def Peptide deformylase, Escherichia coli

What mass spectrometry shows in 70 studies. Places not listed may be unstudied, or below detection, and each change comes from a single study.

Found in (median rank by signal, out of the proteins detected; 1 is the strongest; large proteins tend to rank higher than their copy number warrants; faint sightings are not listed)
cultured cells (Escherichia coli with Eggerthella lenta): rank 350 of 1300 (1 study)
cultured cells (Escherichia coli with Escherichia phage hildybeyeler): rank 530 of 2400 (1 study)
cultured cells (Escherichia coli with Escherichia virus T7): rank 610 of 2700 (1 study)
cultured cells: rank 600 of 1700 (61 studies, middle half 400 to 730)
cultured cells (Escherichia coli with Piromyces finnis): rank 600 of 1600 (1 study)
adhered cells: rank 510 of 1000 (1 study)
biofilm: rank 1100 of 2100 (2 studies, 680 to 1600)

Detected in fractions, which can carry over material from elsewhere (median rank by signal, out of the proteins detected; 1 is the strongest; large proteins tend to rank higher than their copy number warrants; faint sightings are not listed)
cultured cells, ribosomes: rank 110 of 660 (1 study)

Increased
90 min outgrowth vs stationary phase (0 min) — Escherichia coli K-12 cells growing in LB — 3.6× (n=2)
exponential phase vs lag phase — OOPS interphase (protein-RNA adducts) from UV-cross-linked Escherichia coli K-12 DH5α cells grown in M9LB medium — 1.3× (n=3)
glucose plus casamino acids vs glucose only, wild type — Escherichia coli BW25113 cells grown in M9 minimal medium — 1.6× (n=3)
EPEC-1 TirAA infection (2 h) vs uninfected — human SNU-C5 colorectal cancer cells — 29× (n=2)

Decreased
TMN vs water control — biofilms of Escherichia coli strain Ec223 — 2× (n=4)
editing-deficient IleRS vs wild-type IleRS, both with clpB deletion and valine added — Escherichia coli K-12 cells — quantified only in wt Val (n=4)
periplasmic hGH production (PhoA signal peptide) vs empty vector — Escherichia coli W3110 Δrha cells carrying a rhamnose-inducible expression vector, grown in LB — 2.6× (n=3)
early stationary phase vs exponential phase — OOPS interphase (protein-RNA adducts) from UV-cross-linked Escherichia coli K-12 DH5α cells grown in M9LB medium — 1.4× (n=3)
hfq deletion vs wild type — Escherichia coli K-12 MG1655 cells grown in Gutnick minimal medium and nitrogen-starved for 24 h — 2.5× (n=3)
evolved K4Me1 vs K4e parental strain, during mevalonate production — engineered formatotrophic Escherichia coli K4 strains carrying the mevalonate pathway plasmid — 3.7× (n=4)
evolved K4Me1 vs K4e parental strain — engineered formatotrophic Escherichia coli K4 strains — 1.6× (n=3)

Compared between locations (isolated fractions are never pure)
outer membrane vesicles vs parent whole bacteria — Escherichia coli cultured cells — 8.5× lower (n=3)